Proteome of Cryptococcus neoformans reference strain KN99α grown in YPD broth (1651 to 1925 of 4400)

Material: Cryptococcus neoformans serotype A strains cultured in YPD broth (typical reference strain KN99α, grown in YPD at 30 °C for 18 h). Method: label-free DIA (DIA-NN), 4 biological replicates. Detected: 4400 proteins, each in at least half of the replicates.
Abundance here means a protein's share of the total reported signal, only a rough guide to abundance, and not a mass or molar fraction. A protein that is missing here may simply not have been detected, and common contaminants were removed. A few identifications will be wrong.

Rank,Gene,Accession,Protein name,Share (ppm),Detected in
1651,CNAG_00361,J9VGN1,BAR-domain-containing protein,63,4/4
1652,CNAG_07547,J9VHZ8,Phosphoglycerate mutase,63,4/4
1653,CNAG_06542,J9VMX3,Conserved oligomeric Golgi complex subunit 7,63,4/4
1654,CNAG_04072,J9VGQ5,60S ribosome subunit biogenesis protein NIP7,63,4/4
1655,CNAG_00307,J9VGJ0,Mitochondrial import receptor subunit TOM7,62,4/4
1656,CNAG_04823,J9VSJ1,Peptidyl-prolyl cis-trans isomerase,62,4/4
1657,CNAG_04840,J9W045,Small nuclear ribonucleoprotein B and B,62,4/4
1658,CNAG_00556,J9VED5,non-specific serine/threonine protein kinase,62,4/4
1659,CNAG_04770,J9VSN7,Nucleolar essential protein 1,62,4/4
1660,CNAG_03026,J9VJR0,N-acetylglucosaminylphosphatidylinositol deacetylase,62,4/4
1661,CNAG_01860,J9W1T0,Ornithine cyclodeaminase,62,4/4
1662,CNAG_05473,J9W1P7,Rrp15p-domain-containing protein,61,4/4
1663,CNAG_04224,J9VU91,Carboxy-terminal domain RNA polymerase II polypeptide A small phosphatase,61,4/4
1664,CNAG_03854,J9VNT1,Lysine decarboxylase,61,4/4
1665,CNAG_01320,J9VK27,Large subunit ribosomal protein L17,61,4/4
1666,CNAG_00126,J9VD96,2-deoxy-D-gluconate 3-dehydrogenase,61,4/4
1667,CNAG_07771,J9VRU3,Dipeptidyl-peptidase V,61,4/4
1668,CNAG_06288,J9VWA1,RNA binding protein,61,4/4
1669,CNAG_07664,J9VTJ4,Mitochondrial protein,61,4/4
1670,CNAG_03648,J9VG93,UDP-glucose:glycoprotein glucosyltransferase,61,4/4
1671,CNAG_03190,J9VPP2,CCR4-Not complex 3'-5'-exoribonuclease subunit Ccr4,61,4/4
1672,CNAG_01845,J9W1R7,protein kinase C,61,4/4
1673,CNAG_04797,J9VXU7,Signal recognition particle subunit SRP19,61,4/4
1674,CNAG_06098,J9VVN4,Glucosamine-6-phosphate isomerase,61,4/4
1675,CNAG_05402,J9W3P6,Protein CMS1,61,4/4
1676,CNAG_05247,J9VJ84,1-acyl-sn-glycerol-3-phosphate acyltransferase,61,4/4
1677,CNAG_04332,J9VS22,Large ribosomal subunit protein mL60,60,4/4
1678,CNAG_01564,J9VYN9,Nucleolar protein 12,60,4/4
1679,CNAG_03332,J9VQL7,Replication factor C subunit 2/4,60,4/4
1680,CNAG_06813,J9VMI9,Glycosyl transferase CAP10 domain-containing protein,60,4/4
1681,CNAG_00260,J9VEH0,Transformer-2 protein,60,4/4
1682,CNAG_05653,J9W232,Malate synthase,60,4/4
1683,CNAG_02444,J9VUM6,Protein MEMO1,60,4/4
1684,CNAG_06533,J9VNI4,ATP-dependent permease,60,4/4
1685,CNAG_02577,J9VQY5,Ceramide very long chain fatty acid hydroxylase,60,4/4
1686,SEY1,J9VP90,Protein SEY1,60,4/4
1687,CNAG_09003,J9W4C6,Small ribosomal subunit protein uS3m,60,4/4
1688,CNAG_00484,J9VGX2,Dihydrolipoamide acetyltransferase component of pyruvate dehydrogenase complex,60,4/4
1689,CNAG_04033,J9VH90,Glucosidase II subunit alpha,60,4/4
1690,CNAG_00888,J9VL81,Calcineurin subunit B,60,4/4
1691,CNAG_06076,J9W2F1,Cytoplasmic protein,60,4/4
1692,CNAG_02064,J9VVL3,TATA-box-binding protein-associated factor,60,4/4
1693,CNAG_04325,J9VUH3,Extradiol ring-cleavage dioxygenase,60,3/4
1694,LSM8,J9VF25,U6 snRNA-associated Sm-like protein LSm8,60,4/4
1695,CNAG_04639,J9VVY9,GDP/GTP exchange factor Sec2 N-terminal domain-containing protein,59,4/4
1696,CNAG_03165,J9VPM3,Small ribosomal subunit protein mS33,59,4/4
1697,CNAG_06935,J9VIZ3,Isochorismatase hydrolase,59,4/4
1698,CNAG_03699,J9VKR5,Pre-mRNA-processing ATP-dependent RNA helicase PRP5,59,4/4
1699,CNAG_05499,J9W1R3,SHO1 osmosensor,59,4/4
1700,CNAG_06754,J9VI31,RNA polymerase-associated protein CTR9,59,4/4
1701,CNAG_00154,J9VG20,Oxidoreductase,59,4/4
1702,CNAG_01861,J9VXC8,26S proteasome non-ATPase regulatory subunit 10,59,4/4
1703,CNAG_04828,J9VSI7,Histone H3,59,4/4
1704,CNAG_00396,J9VIW8,AGC/PKA protein kinase,59,4/4
1705,CNAG_05599,J9VX45,Uncharacterized protein,59,4/4
1706,CNAG_05854,J9VPI8,Uncharacterized protein,59,4/4
1707,CNAG_02226,J9VSK0,Peptidase M20 domain-containing protein 2,59,4/4
1708,CNAG_00839,J9VMR8,Mitochondrial protein,58,4/4
1709,CNAG_01818,J9VZD9,ATP synthase mitochondrial F1 complex assembly factor 2,58,4/4
1710,CNAG_03636,J9VKJ8,DNA-directed RNA polymerase I and III subunit RPAC2,58,4/4
1711,CNAG_04299,J9VZ68,Uncharacterized protein,58,4/4
1712,CNAG_00055,J9VDT0,BZIP domain-containing protein,58,4/4
1713,CNAG_02396,J9VLU6,NF-kappa-B-activating protein C-terminal domain-containing protein,58,4/4
1714,CNAG_02310,J9VM18,Casein kinase II subunit beta,58,4/4
1715,CNAG_04692,J9VVV1,thymidylate synthase,58,4/4
1716,CNAG_00721,J9VHJ1,"Alpha-1,3-mannosyltransferase",58,4/4
1717,CNAG_01403,J9VQ49,Eclair-PA,58,4/4
1718,CNAG_00490,J9VGX6,acetyl-CoA C-acyltransferase,58,4/4
1719,CNAG_06199,J9VYE0,RNA helicase,58,4/4
1720,CNAG_00520,J9VH01,CCHC-type domain-containing protein,58,4/4
1721,CNAG_03939,J9VLJ5,5-aminolevulinate synthase,58,4/4
1722,CNAG_07637,J9VV17,Large subunit ribosomal protein L3,58,4/4
1723,CNAG_05756,J9VWJ6,Mitochondrial protein,58,4/4
1724,CNAG_01437,J9VMN1,KRR1 small subunit processome component,58,4/4
1725,CNAG_04269,J9VWM8,Peptide hydrolase,58,4/4
1726,CNAG_07494,J9VPF6,U3 small nucleolar ribonucleoprotein protein MPP10,58,4/4
1727,CNAG_01398,J9VQ53,ATP-dependent RNA helicase DOB1,58,4/4
1728,CNAG_06353,J9VYS1,tRNA pseudouridine(38-40) synthase,58,4/4
1729,CNAG_01837,J9VUV4,Vacuolar protein sorting-associated protein 35,57,4/4
1730,CNAG_03039,J9VPM5,DNA damage-inducible protein 1,57,4/4
1731,CNAG_04677,J9VVW1,Xylitol dehydrogenase,57,4/4
1732,CNAG_01561,J9VWH1,WD-repeat protein,57,4/4
1733,PSD2,J9VXV1,Phosphatidylserine decarboxylase proenzyme 2,57,4/4
1734,CNAG_04914,J9VXE3,Small nuclear ribonucleoprotein G,57,4/4
1735,CNAG_00117,J9VDZ1,Delta14-sterol reductase,57,4/4
1736,CNAG_05553,J9W431,Uncharacterized protein,57,4/4
1737,CNAG_01676,J9W1E8,tRNA (adenine(58)-N(1))-methyltransferase non-catalytic subunit TRM6,57,4/4
1738,CNAG_07855,J9VSU5,Midasin,57,4/4
1739,CNAG_04211,J9VWI0,Nuclear RNA export factor 1/2,57,4/4
1740,CNAG_02037,J9VMS3,Large ribosomal subunit protein uL22m,57,4/4
1741,CNAG_07439,J9VTF0,U3 small nucleolar RNA-associated protein 21,57,4/4
1742,CNAG_03808,J9VL24,Aromatic amino acid aminotransferase I,57,4/4
1743,CNAG_05776,J9VRQ9,THO complex subunit 7,57,4/4
1744,CNAG_03293,J9VV95,Pre-rRNA-processing protein TSR2,57,3/4
1745,CNAG_01315,J9VK33,Protein transporter,57,4/4
1746,CNAG_04905,J9VXF0,tRNA (Uracil-5-)-methyltransferase,57,4/4
1747,CNAG_06794,J9VHZ5,Uncharacterized protein,57,4/4
1748,CNAG_01033,J9VR67,Exosome complex component CSL4,56,4/4
1749,CNAG_01387,J9VMS5,Uncharacterized protein,56,4/4
1750,CNAG_04226,J9VRT6,U4/U6.U5 tri-snRNP-associated protein 1,56,4/4
1751,CNAG_01879,J9W1U6,Carboxypeptidase,56,4/4
1752,CNAG_06237,J9W2V6,YeeE/YedE family protein,56,4/4
1753,CNAG_05927,J9VS54,ATP synthase mitochondrial F1 complex assembly factor 1,56,4/4
1754,CNAG_07522,J9VQD5,GDP/GTP exchange factor Sec2 N-terminal domain-containing protein,56,4/4
1755,CNAG_00769,J9VML0,mitogen-activated protein kinase kinase,56,4/4
1756,CNAG_03885,J9VNZ6,Cytoplasmic protein,56,4/4
1757,CNAG_03450,J9VY82,ATP-binding cassette transporter,56,4/4
1758,CNAG_07576,J9VI67,Uncharacterized protein,56,4/4
1759,CNAG_02785,J9VHN0,BD-FAE-like domain-containing protein,56,4/4
1760,CNAG_06620,J9VW55,Mitochondrial Rho GTPase,56,4/4
1761,CNAG_07329,J9VKY7,C2H2-type domain-containing protein,56,4/4
1762,CNAG_03762,J9VGJ3,AdoMet-dependent rRNA methyltransferase SPB1,56,4/4
1763,CNAG_01257,J9VQN1,Aldo-keto reductase,56,4/4
1764,CNAG_05999,J9VUT7,Peptide alpha-N-acetyltransferase,56,4/4
1765,CNAG_01313,J9VQD0,Uncharacterized protein,56,4/4
1766,CNAG_04070,J9VPF1,Mitochondrial escape protein 2,55,4/4
1767,CNAG_05552,J9W1V5,Transcription activator snf2l1,55,4/4
1768,CNAG_06673,J9VNZ4,Maintenance of telomere capping protein 1,55,4/4
1769,EFM4,J9VI78,Protein-lysine N-methyltransferase EFM4,55,4/4
1770,CNAG_04973,J9VJ34,Importin N-terminal domain-containing protein,55,4/4
1771,CNAG_02416,J9VMG8,Uncharacterized protein,55,4/4
1772,CNAG_01565,J9W123,Biotin-[acetyl-CoA-carboxylase] ligase,55,4/4
1773,CNAG_02328,J9VUX2,Pre-rRNA-processing protein TSR1,55,4/4
1774,CNAG_02857,J9VMK1,Arrestin C-terminal-like domain-containing protein,55,4/4
1775,CNAG_05234,J9VPH3,Mitochondrial import inner membrane translocase subunit TIM54,55,4/4
1776,CNAG_06433,J9VYY9,AMP-binding protein,55,4/4
1777,CNAG_05741,T2BP68,Thioesterase,55,4/4
1778,CNAG_05569,J9VZX2,Uncharacterized protein,55,4/4
1779,CNAG_04279,J9VWN5,RanBP2-type domain-containing protein,55,4/4
1780,CNAG_05150,J9VRW0,ATP-binding cassette transporter,55,4/4
1781,CNAG_07562,J9VIP7,GIT Spa2 homology (SHD) domain-containing protein,55,4/4
1782,CNAG_06742,J9VG29,Pre-60S factor REI1,55,4/4
1783,YTM1,J9VYP7,Ribosome biogenesis protein YTM1,55,4/4
1784,CNAG_00685,J9VJM4,Pre-mRNA-splicing ATP-dependent RNA helicase PRP28,55,4/4
1785,CNAG_00468,J9VLN2,AMP-dependent synthetase/ligase domain-containing protein,54,4/4
1786,CNAG_04231,J9VRU1,Anaphase-promoting complex subunit 4,54,4/4
1787,CNAG_00322,J9VDU9,CRA domain-containing protein,54,4/4
1788,CNAG_05285,J9VPL3,DFDF domain-containing protein,54,4/4
1789,CNAG_07333,J9VIB4,ubiquitinyl hydrolase 1,54,4/4
1790,CNAG_07717,J9VQB7,ubiquitinyl hydrolase 1,54,4/4
1791,CNAG_05140,J9VRV0,Methylenetetrahydrofolate reductase,54,4/4
1792,CNAG_02431,J9VMF6,TatD DNase,54,4/4
1793,CNAG_03147,J9VQ40,Rhomboid-like protein,54,4/4
1794,CSR2,J9VSG5,Chitin synthase regulator 2,54,4/4
1795,CNAG_05113,J9VJJ3,Aldehyde dehydrogenase (NAD ),54,4/4
1796,CNAG_00551,J9VED2,Poly(A) polymerase,54,4/4
1797,CNAG_06694,J9VRG7,5-hydroxyisourate hydrolase,54,4/4
1798,CNAG_07317,J9VE78,Inositol polyphosphate-related phosphatase domain-containing protein,54,4/4
1799,CNAG_03271,J9VPV6,Pre-mRNA-splicing factor PRP46,54,4/4
1800,CNAG_03685,J9VNA9,RNI-like protein,53,4/4
1801,CNAG_02072,J9VMP0,Integral membrane protein,53,4/4
1802,CNAG_06067,J9VY02,CN hydrolase domain-containing protein,53,4/4
1803,CNAG_04565,J9VTR7,PUB domain-containing protein,53,4/4
1804,CNAG_03928,J9VH04,AP complex subunit beta,53,4/4
1805,CNAG_05396,J9W1E5,ADP-ribose 1''-phosphate phosphatase,53,4/4
1806,CNAG_05689,J9VNG9,Pre-mRNA-splicing factor SPF27,53,4/4
1807,CNAG_01284,J9VKT8,ATPase,53,4/4
1808,CNAG_05804,J9VPE2,Nuclear pore complex protein Nup188,53,4/4
1809,CNAG_06864,J9VSD0,Uncharacterized protein,53,4/4
1810,CNAG_01808,J9VZD1,"Solute carrier family 25, member 34/35",53,4/4
1811,CNAG_02136,J9VN51,Small subunit ribosomal protein S6,53,3/4
1812,CNAG_00087,J9VHY3,NudC domain-containing protein 1,53,4/4
1813,CNAG_04957,J9VJ19,RRM Nup35-type domain-containing protein,53,4/4
1814,CNAG_05239,J9VPH7,Cytoplasmic protein,53,4/4
1815,CNAG_06072,J9VY08,Chorismate mutase,53,4/4
1816,CNAG_05082,J9VIS1,Translation initiation factor 2D,53,4/4
1817,CNAG_00996,J9VNY5,Dolichyl-phosphate-mannose--protein mannosyltransferase,53,4/4
1818,CNAG_03590,J9VQR1,Casein kinase II subunit beta,53,4/4
1819,CNAG_05794,J9VPD2,Mps1 binder,53,4/4
1820,CNAG_06356,J9W0V4,Mitochondrial protein,53,4/4
1821,CNAG_06412,J9W389,rRNA-processing protein EFG1,53,4/4
1822,CNAG_05977,J9VPV9,Proteasome activator subunit 4,53,4/4
1823,CNAG_07782,J9VS16,Oxidoreductase,53,4/4
1824,CNAG_05679,J9VNG0,Pre-mRNA-splicing factor ini1,53,4/4
1825,CNAG_01623,J9VU83,tRNA pseudouridine(55) synthase,53,4/4
1826,CNAG_00583,J9VF51,Uncharacterized protein,53,4/4
1827,CNAG_07864,J9VTR3,U3 small nucleolar ribonucleoprotein IMP3,53,4/4
1828,CNAG_00363,J9VEN4,Two-component system sensor protein,52,4/4
1829,CNAG_06683,J9VWA2,Uncharacterized protein,52,4/4
1830,CNAG_02752,J9VQI3,Short-chain dehydrogenase,52,4/4
1831,CNAG_05634,J9W494,Serine/threonine-protein phosphatase 2A 56 kDa regulatory subunit,52,4/4
1832,CNAG_01126,J9VTH7,Guanine nucleotide exchange protein for ADP-robosylation factor,52,4/4
1833,CNAG_01952,J9VUK2,Aryl-alcohol dehydrogenase,52,4/4
1834,CNAG_02796,J9VKF7,Phospho-2-dehydro-3-deoxyheptonate aldolase,52,4/4
1835,CNAG_05721,J9VTW2,Multifunctional beta-oxidation protein,52,4/4
1836,CNAG_00050,J9VDS6,Uncharacterized protein,52,4/4
1837,CNAG_01135,J9VTH0,"Delta(3,5)-Delta(2,4)-dienoyl-CoA isomerase",52,4/4
1838,CNAG_00960,J9VP24,RNA helicase,52,4/4
1839,CNAG_01044,J9VLH3,Dihydroceramidase,52,4/4
1840,LSM4,J9VQ10,U6 snRNA-associated Sm-like protein LSm4,52,4/4
1841,CNAG_04289,J9VZ59,Uncharacterized protein,52,4/4
1842,CNAG_06010,J9VZY0,Aldehyde dehydrogenase,52,4/4
1843,CNAG_06328,J9VYQ5,YCII-related domain-containing protein,52,4/4
1844,CNAG_02223,J9VM96,Signal sequence binding protein,52,4/4
1845,CNAG_06611,J9VN76,DNA-directed RNA polymerase subunit beta,52,4/4
1846,CNAG_03598,J9VI75,Ubiquilin,52,4/4
1847,CNAG_07551,J9VKV4,F-box domain-containing protein,51,4/4
1848,CNAG_05107,J9VIU6,Prefoldin subunit 4,51,4/4
1849,CNAG_03984,J9VLM9,Rhodanese domain-containing protein,51,4/4
1850,CNAG_03403,J9VT80,Mitochondrial protein,51,4/4
1851,CNAG_00449,J9VGV1,20S-pre-rRNA D-site endonuclease NOB1,51,4/4
1852,CNAG_06219,J9VVH1,NEDD8-activating enzyme E1 regulatory subunit,51,4/4
1853,CNAG_02507,J9VUC7,Eukaryotic translation initiation factor 3 subunit H,51,4/4
1854,CNAG_01359,J9VQ90,DNA-directed RNA polymerase II subunit RPB7,51,4/4
1855,CNAG_00987,J9VTV8,Prefoldin subunit 3,51,4/4
1856,CNAG_04097,J9VGS8,Glucose 1-dehydrogenase,51,4/4
1857,CNAG_03779,J9VIP3,Large ribosomal subunit protein uL4m,51,4/4
1858,CDA2,J9VND2,Chitin deacetylase 2,51,2/4
1859,CNAG_00292,J9VGH9,Zinc finger protein,51,4/4
1860,CNAG_06554,J9VT89,FAD dependent oxidoreductase,51,4/4
1861,CNAG_05585,J9VX31,Arf/Sar family protein,51,4/4
1862,CNAG_01871,J9VUE1,Prolactin regulatory element-binding protein,51,4/4
1863,CNAG_00666,J9VM77,Nucleoporin nsp1,51,4/4
1864,CNAG_00600,J9VM07,Capsular associated protein,51,4/4
1865,CNAG_00919,J9VTZ8,Carboxypeptidase,51,4/4
1866,CNAG_01106,J9VTJ6,V-type proton ATPase subunit a,51,4/4
1867,CNAG_04541,J9VZR8,Cleavage stimulation factor subunit 2,51,4/4
1868,CNAG_04221,J9VRT2,"6-phosphofructo-2-kinase/fructose-2, 6-bisphosphatase",51,4/4
1869,CNAG_06502,J9VW77,"Solute carrier family 25 (Mitochondrial carnitine/acylcarnitine transporter), member 20/29",51,4/4
1870,CNAG_02924,J9VHT7,Histone H1,51,4/4
1871,CNAG_05755,J9VTY7,Protein MAK16,51,4/4
1872,CNAG_00718,J9VFH7,Chromatin assembly factor 1 subunit B,51,4/4
1873,CNAG_06206,J9VW23,RNA helicase,51,4/4
1874,CNAG_03275,J9VSX7,Glutaryl-CoA dehydrogenase,51,4/4
1875,CNAG_06285,J9W2Z3,Uncharacterized protein,50,4/4
1876,CNAG_04035,J9VPB9,rRNA adenine N(6)-methyltransferase,50,4/4
1877,CNAG_01043,J9VR58,MARVEL domain-containing protein,50,3/4
1878,CNAG_01161,J9VQW3,Uncharacterized protein,50,4/4
1879,CNAG_04235,J9VR95,Large ribosomal subunit protein mL43,50,4/4
1880,CNAG_02890,J9VK35,DRBM domain-containing protein,50,4/4
1881,CNAG_07015,J9VSI9,DH domain-containing protein,50,4/4
1882,CNAG_03355,J9VXZ1,histidine kinase,50,4/4
1883,CNAG_01854,J9VZG6,Heparinase II/III family protein,50,4/4
1884,CNAG_06734,J9VMZ9,"DNA-directed RNA polymerase I, II, and III subunit rpabc5",50,4/4
1885,CNAG_00424,J9VE30,choline-phosphate cytidylyltransferase,50,4/4
1886,CNAG_01608,J9VTN6,Nuclear GTP-binding protein,50,4/4
1887,CNAG_03673,J9VGB0,Serine/threonine-protein phosphatase,50,4/4
1888,CNAG_05921,J9VS50,Diacylglycerol O-acyltransferase,50,4/4
1889,CNAG_00011,J9VHQ6,Cyclase,50,4/4
1890,CNAG_04310,J9VUG2,ABC transporter domain-containing protein,50,4/4
1891,CNAG_00648,J9VEL1,Esterase/lipase,50,4/4
1892,CNAG_02191,J9VSM9,DNL-type domain-containing protein,50,4/4
1893,CNAG_05852,J9VRY3,Heme oxygenase 2,50,4/4
1894,CNAG_04208,J9VU76,ubiquitinyl hydrolase 1,50,4/4
1895,CNAG_07409,J9VMK4,DNA-directed RNA polymerase,50,4/4
1896,NOG2,J9VQ03,Nucleolar GTP-binding protein 2,50,4/4
1897,CNAG_01213,J9VTA5,Uncharacterized protein,50,4/4
1898,CNAG_03753,J9VGI4,Dolichol-phosphate mannosyltransferase subunit 1,49,4/4
1899,CNAG_02529,J9VRQ3,N-terminal Ras-GEF domain-containing protein,49,4/4
1900,CNAG_06435,J9W118,RRM domain-containing protein,49,4/4
1901,CNAG_07889,J9W001,Uncharacterized protein,49,4/4
1902,CNAG_04460,J9VZK0,RNA polymerase II transcription factor,49,4/4
1903,CNAG_06550,J9VVV2,Nucleoporin family protein,49,4/4
1904,CNAG_07414,J9VSJ7,Pantoate--beta-alanine ligase,49,4/4
1905,CNAG_00252,J9VL48,Elongin-C,49,4/4
1906,CNAG_05562,J9W1W2,Uncharacterized protein,49,4/4
1907,CNAG_01263,J9VQL2,Vacuolar transporter chaperone 4,49,4/4
1908,CNAG_01479,J9VW90,Uncharacterized protein,49,4/4
1909,CNAG_05148,J9VJM8,"Beta-1,2-xylosyltransferase 1",49,4/4
1910,CNAG_01895,J9VXF4,COQ9 domain-containing protein,49,4/4
1911,CNAG_07524,J9VIF3,AMP deaminase,49,4/4
1912,CNAG_01330,J9VSW5,Nuclear pore complex protein Nup88,49,4/4
1913,CNAG_01439,J9VQ13,U4/U6 small nuclear ribonucleoprotein PRP4,48,4/4
1914,NAT10,J9VVX1,RNA cytidine acetyltransferase,48,4/4
1915,CNAG_06656,J9VRD4,diphthine methyl ester synthase,48,4/4
1916,CNAG_03675,J9VN98,Pumilio domain-containing protein,48,4/4
1917,CNAG_00790,J9VHS5,PAP2 domain-containing protein,48,4/4
1918,CNAG_06592,J9VN52,E2 ubiquitin-conjugating enzyme,48,4/4
1919,CNAG_05428,J9VZH8,Transcription initiation factor TFIID subunit 5,48,4/4
1920,CNAG_00279,J9VDR8,Uncharacterized protein,48,4/4
1921,CNAG_04207,J9VZ01,Protein CASP,48,4/4
1922,CNAG_05882,J9VS11,Class E vacuolar protein-sorting machinery protein HSE1,48,4/4
1923,CNAG_02054,J9VVM4,N-acetyltransferase domain-containing protein,48,4/4
1924,CNAG_05236,J9VM43,Uncharacterized protein,48,4/4
1925,CNAG_03281,J9VSY2,Glycine-rich RNA binding protein,48,3/4